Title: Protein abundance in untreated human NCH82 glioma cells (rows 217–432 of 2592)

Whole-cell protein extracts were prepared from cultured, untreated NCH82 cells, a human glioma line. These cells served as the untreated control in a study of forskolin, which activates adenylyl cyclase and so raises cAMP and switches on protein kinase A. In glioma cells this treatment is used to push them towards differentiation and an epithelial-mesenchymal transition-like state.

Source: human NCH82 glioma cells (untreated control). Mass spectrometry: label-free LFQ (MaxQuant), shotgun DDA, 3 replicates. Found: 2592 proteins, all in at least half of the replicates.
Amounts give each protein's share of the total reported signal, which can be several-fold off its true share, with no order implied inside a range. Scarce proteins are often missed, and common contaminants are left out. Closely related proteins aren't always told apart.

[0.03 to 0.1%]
- ACADVL – Very long-chain specific acyl-CoA dehydrogenase, mitochondrial [P49748]
- ACTR2 – Actin-related protein 2 [P61160]
- AHCY – Adenosylhomocysteinase [P23526]
- AHSA1 – Activator of 90 kDa heat shock protein ATPase homolog 1 [O95433]
- AKR1B1 – Aldo-keto reductase family 1 member B1 [P15121]
- ANXA1 – Annexin A1 [P04083]
- AP2B1 – AP-2 complex subunit beta [P63010]
- APEX1 – DNA repair nuclease/redox regulator APEX1 [P27695]
- APMAP – Adipocyte plasma membrane-associated protein [Q9HDC9]
- ARF4 – ADP-ribosylation factor 4 [P18085]
- ARHGDIA – Rho GDP-dissociation inhibitor 1 [P52565]
- ARPC2 – Actin-related protein 2/3 complex subunit 2 [O15144]
- ASNS – Asparagine synthetase [glutamine-hydrolyzing] [P08243]
- ATP1B3 – Sodium/potassium-transporting ATPase subunit beta-3 [P54709]
- ATP6V1B2 – V-type proton ATPase subunit B, brain isoform [P21281]
- C1QBP – Complement component 1 Q subcomponent-binding protein, mitochondrial [Q07021]
- CACYBP – Calcyclin-binding protein [Q9HB71]
- CAD – Multifunctional protein CAD [P27708]
- CAND1 – Cullin-associated NEDD8-dissociated protein 1 [Q86VP6]
- CARS1 – Cysteine--tRNA ligase, cytoplasmic [P49589]
- CBR1 – Carbonyl reductase [NADPH] 1 [P16152]
- CBX3 – Chromobox protein homolog 3 [Q13185]
- CCAR2 – Cell cycle and apoptosis regulator protein 2 [Q8N163]
- CCT6A – T-complex protein 1 subunit zeta [P40227]
- CD44 – CD44 antigen [P16070]
- CLIC4 – Chloride intracellular channel protein 4 [Q9Y696]
- CMPK1 – UMP-CMP kinase [P30085]
- CNDP2 – Cytosolic non-specific dipeptidase [Q96KP4]
- CNN2 – Calponin-2 [Q99439]
- COLGALT1 – Procollagen galactosyltransferase 1 [Q8NBJ5]
- COPB2 – Coatomer subunit beta' [P35606]
- CORO1C – Coronin-1C [Q9ULV4]
- CPNE3 – Copine-3 [O75131]
- CSDE1 – Cold shock domain-containing protein E1 [O75534]
- CSE1L – Exportin-2 [P55060]
- CSRP1 – Cysteine and glycine-rich protein 1 [P21291]
- CTPS1 – CTP synthase 1 [P17812]
- CTSB – Cathepsin B [P07858]
- CYB5R3 – NADH-cytochrome b5 reductase 3 [P00387]
- DARS1 – Aspartate--tRNA ligase, cytoplasmic [P14868]
- DCTN2 – Dynactin subunit 2 [Q13561]
- DDX1 – ATP-dependent RNA helicase DDX1 [Q92499]
- DDX17 – Probable ATP-dependent RNA helicase DDX17 [Q92841]
- DDX39B – Spliceosome RNA helicase DDX39B [Q13838]
- DHX15 – ATP-dependent RNA helicase DHX15 [O43143]
- DNAJA1 – DnaJ homolog subfamily A member 1 [P31689]
- EEF1B2 – Elongation factor 1-beta [P24534]
- EFTUD2 – 116 kDa U5 small nuclear ribonucleoprotein component [Q15029]
- EIF2S3/EIF2S3B – Eukaryotic translation initiation factor 2 subunit 3 [P41091]
- EIF3B – Eukaryotic translation initiation factor 3 subunit B [P55884]
- EIF3G – Eukaryotic translation initiation factor 3 subunit G [O75821]
- EIF3I – Eukaryotic translation initiation factor 3 subunit I [Q13347]
- EIF4G1 – Eukaryotic translation initiation factor 4 gamma 1 [Q04637]
- EIF4G2 – Eukaryotic translation initiation factor 4 gamma 2 [P78344]
- EIF4H – Eukaryotic translation initiation factor 4H [Q15056]
- EIF6 – Eukaryotic translation initiation factor 6 [P56537]
- ELAVL1 – ELAV-like protein 1 [Q15717]
- ERO1A – ERO1-like protein alpha [Q96HE7]
- ESYT1 – Extended synaptotagmin-1 [Q9BSJ8]
- ETF1 – Eukaryotic peptide chain release factor subunit 1 [P62495]
- FBL – rRNA 2'-O-methyltransferase fibrillarin [P22087]
- FHL1 – Four and a half LIM domains protein 1 [Q13642]
- FKBP1A – Peptidyl-prolyl cis-trans isomerase FKBP1A [P62942]
- FKBP4 – Peptidyl-prolyl cis-trans isomerase FKBP4 [Q02790]
- FUBP1 – Far upstream element-binding protein 1 [Q96AE4]
- G3BP1 – Ras GTPase-activating protein-binding protein 1 [Q13283]
- GART – Trifunctional purine biosynthetic protein adenosine-3 [P22102]
- GCN1 – Stalled ribosome sensor GCN1 [Q92616]
- GLO1 – Lactoylglutathione lyase [Q04760]
- GMPS – GMP synthase [glutamine-hydrolyzing] [P49915]
- GNAI2 – Guanine nucleotide-binding protein G(i) subunit alpha-2 [P04899]
- GNB2 – Guanine nucleotide-binding protein G(I)/G(S)/G(T) subunit beta-2 [P62879]
- GOT2 – Aspartate aminotransferase, mitochondrial [P00505]
- GSN – Gelsolin [P06396]
- GTF2I – General transcription factor II-I [P78347]
- HADHA – Trifunctional enzyme subunit alpha, mitochondrial [P40939]
- HK1 – Hexokinase-1 [P19367]
- HLA-A – HLA class I histocompatibility antigen, A alpha chain [P04439]
- HNRNPA0 – Heterogeneous nuclear ribonucleoprotein A0 [Q13151]
- HNRNPAB – Heterogeneous nuclear ribonucleoprotein A/B [Q99729]
- HNRNPC – Heterogeneous nuclear ribonucleoproteins C1/C2 [P07910]
- HNRNPDL – Heterogeneous nuclear ribonucleoprotein D-like [O14979]
- HNRNPR – Heterogeneous nuclear ribonucleoprotein R [O43390]
- IDH1 – Isocitrate dehydrogenase [NADP] cytoplasmic [O75874]
- ITGB1 – Integrin beta-1 [P05556]
- KHDRBS1 – KH domain-containing, RNA-binding, signal transduction-associated protein 1 [Q07666]
- KPNA2 – Importin subunit alpha-1 [P52292]
- LAP3 – Cytosol aminopeptidase [P28838]
- LGALS3 – Galectin-3 [P17931]
- LMAN2 – Vesicular integral-membrane protein VIP36 [Q12907]
- LONP1 – Lon protease homolog, mitochondrial [P36776]
- LRRC47 – Leucine-rich repeat-containing protein 47 [Q8N1G4]
- LRRC59 – Leucine-rich repeat-containing protein 59 [Q96AG4]
- MACROH2A1 – Core histone macro-H2A.1 [O75367]
- MARS1 – Methionine--tRNA ligase, cytoplasmic [P56192]
- MAT2A – S-adenosylmethionine synthase isoform type-2 [P31153]
- MATR3 – Matrin-3 [P43243]
- MCM4 – DNA replication licensing factor MCM4 [P33991]
- MCM7 – DNA replication licensing factor MCM7 [P33993]
- MDH1 – Malate dehydrogenase, cytoplasmic [P40925]
- MIF – Macrophage migration inhibitory factor [P14174]
- MSN – Moesin [P26038]
- MYDGF – Myeloid-derived growth factor [Q969H8]
- MYO1C – Unconventional myosin-Ic [O00159]
- NAMPT – Nicotinamide phosphoribosyltransferase [P43490]
- NANS – N-acetylneuraminate-9-phosphate synthase [Q9NR45]
- NIBAN2 – Protein Niban 2 [Q96TA1]
- NONO – Non-POU domain-containing octamer-binding protein [Q15233]
- NPEPPS – Puromycin-sensitive aminopeptidase [P55786]
- NSUN2 – RNA cytosine C(5)-methyltransferase NSUN2 [Q08J23]
- NUDC – Nuclear migration protein nudC [Q9Y266]
- OGDH – 2-oxoglutarate dehydrogenase complex component E1 [Q02218]
- OLA1 – Obg-like ATPase 1 [Q9NTK5]
- P4HA1 – Prolyl 4-hydroxylase subunit alpha-1 [P13674]
- PA2G4 – Proliferation-associated protein 2G4 [Q9UQ80]
- PABPC4 – Polyadenylate-binding protein 4 [Q13310]
- PARK7 – Parkinson disease protein 7 [Q99497]
- PARP1 – Poly [ADP-ribose] polymerase 1 [P09874]
- PCK2 – Phosphoenolpyruvate carboxykinase [GTP], mitochondrial [Q16822]
- PDHA1 – Pyruvate dehydrogenase E1 component subunit alpha, somatic form, mitochondrial [P08559]
- PDLIM1 – PDZ and LIM domain protein 1 [O00151]
- PDLIM4 – PDZ and LIM domain protein 4 [P50479]
- PEBP1 – Phosphatidylethanolamine-binding protein 1 [P30086]
- PFAS – Phosphoribosylformylglycinamidine synthase [O15067]
- PGD – 6-phosphogluconate dehydrogenase, decarboxylating [P52209]
- PGM1 – Phosphoglucomutase-1 [P36871]
- PHB2 – Prohibitin-2 [Q99623]
- PITPNB – Phosphatidylinositol transfer protein beta isoform [P48739]
- PLOD2 – Procollagen-lysine,2-oxoglutarate 5-dioxygenase 2 [O00469]
- PPA1 – Inorganic pyrophosphatase [Q15181]
- PRMT1 – Protein arginine N-methyltransferase 1 [Q99873]
- PRPF19 – Pre-mRNA-processing factor 19 [Q9UMS4]
- PRPF8 – Pre-mRNA-processing-splicing factor 8 [Q6P2Q9]
- PSMA1 – Proteasome subunit alpha type-1 [P25786]
- PSMA4 – Proteasome subunit alpha type-4 [P25789]
- PSMA5 – Proteasome subunit alpha type-5 [P28066]
- PSMB1 – Proteasome subunit beta type-1 [P20618]
- PSMC1 – 26S proteasome regulatory subunit 4 [P62191]
- PSMC2 – 26S proteasome regulatory subunit 7 [P35998]
- PSMD1 – 26S proteasome non-ATPase regulatory subunit 1 [Q99460]
- PSMD3 – 26S proteasome non-ATPase regulatory subunit 3 [O43242]
- PSMD4 – 26S proteasome non-ATPase regulatory subunit 4 [P55036]
- PSME1 – Proteasome activator complex subunit 1 [Q06323]
- PTPN1 – Tyrosine-protein phosphatase non-receptor type 1 [P18031]
- PYGB – Glycogen phosphorylase, brain form [P11216]
- RAB1B/RAB1C – Ras-related protein Rab-1B [Q9H0U4]
- RAB2A – Ras-related protein Rab-2A [P61019]
- RAB7A – Ras-related protein Rab-7a [P51149]
- RAP1B/RAP1BL – Ras-related protein Rap-1b [P61224]
- RBBP7 – Histone-binding protein RBBP7 [Q16576]
- RCN1 – Reticulocalbin-1 [Q15293]
- RCN3 – Reticulocalbin-3 [Q96D15]
- RECQL – ATP-dependent DNA helicase Q1 [P46063]
- RHOC – Rho-related GTP-binding protein RhoC [P08134]
- RPL10 – Large ribosomal subunit protein uL16 [P27635]
- RPL10A – Large ribosomal subunit protein uL1 [P62906]
- RPL11 – Large ribosomal subunit protein uL5 [P62913]
- RPL13 – Large ribosomal subunit protein eL13 [P26373]
- RPL15 – Large ribosomal subunit protein eL15 [P61313]
- RPL17 – Large ribosomal subunit protein uL22 [P18621]
- RPL18A – Large ribosomal subunit protein eL20 [Q02543]
- RPL27A – Large ribosomal subunit protein uL15 [P46776]
- RPL30 – Large ribosomal subunit protein eL30 [P62888]
- RPL7 – Large ribosomal subunit protein uL30 [P18124]
- RPL9 – Large ribosomal subunit protein uL6 [P32969]
- RPLP0/RPLP0P6 – Large ribosomal subunit protein uL10 [P05388]
- RPN2 – Dolichyl-diphosphooligosaccharide--protein glycosyltransferase subunit 2 [P04844]
- RPS10 – Small ribosomal subunit protein eS10 [P46783]
- RPS14 – Small ribosomal subunit protein uS11 [P62263]
- RPS15A – Small ribosomal subunit protein uS8 [P62244]
- RPS18 – Small ribosomal subunit protein uS13 [P62269]
- RPS21 – Small ribosomal subunit protein eS21 [P63220]
- RPS24 – Small ribosomal subunit protein eS24 [P62847]
- RPS6 – Small ribosomal subunit protein eS6 [P62753]
- RPSA – Small ribosomal subunit protein uS2 [P08865]
- RSL1D1 – Ribosomal L1 domain-containing protein 1 [O76021]
- RTCB – RNA-splicing ligase RtcB homolog [Q9Y3I0]
- RUVBL1 – RuvB-like 1 [Q9Y265]
- RUVBL2 – RuvB-like 2 [Q9Y230]
- SEC23A – Protein transport protein Sec23A [Q15436]
- SEC24D – Protein transport protein Sec24D [O94855]
- SEPTIN2 – Septin-2 [Q15019]
- SEPTIN7 – Septin-7 [Q16181]
- SEPTIN9 – Septin-9 [Q9UHD8]
- SF3B1 – Splicing factor 3B subunit 1 [O75533]
- SF3B3 – Splicing factor 3B subunit 3 [Q15393]
- SFPQ – Splicing factor, proline- and glutamine-rich [P23246]
- SLC25A3 – Solute carrier family 25 member 3 [Q00325]
- SLC25A5 – ADP/ATP translocase 2 [P05141]
- SLC3A2 – Amino acid transporter heavy chain SLC3A2 [P08195]
- SNRNP200 – U5 small nuclear ribonucleoprotein 200 kDa helicase [O75643]
- SNRPD1 – Small nuclear ribonucleoprotein Sm D1 [P62314]
- SNRPD3 – Small nuclear ribonucleoprotein Sm D3 [P62318]
- SPTAN1 – Spectrin alpha chain, non-erythrocytic 1 [Q13813]
- SRM – Spermidine synthase [P19623]
- SSBP1 – Single-stranded DNA-binding protein, mitochondrial [Q04837]
- STRAP – Serine-threonine kinase receptor-associated protein [Q9Y3F4]
- TAGLN – Transgelin [Q01995]
- TFG – Protein TFG [Q92734]
- TGFBI – Transforming growth factor-beta-induced protein ig-h3 [Q15582]
- THY1 – Thy-1 membrane glycoprotein [P04216]
- TMEM43 – Transmembrane protein 43 [Q9BTV4]
- TPD52L2 – Tumor protein D54 [O43399]
- TPT1 – Translationally-controlled tumor protein [P13693]
- TUBA1A – Tubulin alpha-1A chain [Q71U36]
- TUBB6 – Tubulin beta-6 chain [Q9BUF5]
- TUBB8 – Tubulin beta-8 chain [Q3ZCM7]
- UBA2 – SUMO-activating enzyme subunit 2 [Q9UBT2]
- UCHL1 – Ubiquitin carboxyl-terminal hydrolase isozyme L1 [P09936]
- UGDH – UDP-glucose 6-dehydrogenase [O60701]
- UGGT1 – UDP-glucose:glycoprotein glucosyltransferase 1 [Q9NYU2]
- UQCRC2 – Cytochrome b-c1 complex subunit 2, mitochondrial [P22695]
- VARS1 – Valine--tRNA ligase [P26640]
- VDAC2 – Non-selective voltage-gated ion channel VDAC2 [P45880]
- YWHAE – 14-3-3 protein epsilon [P62258]
- ZYX – Zyxin [Q15942]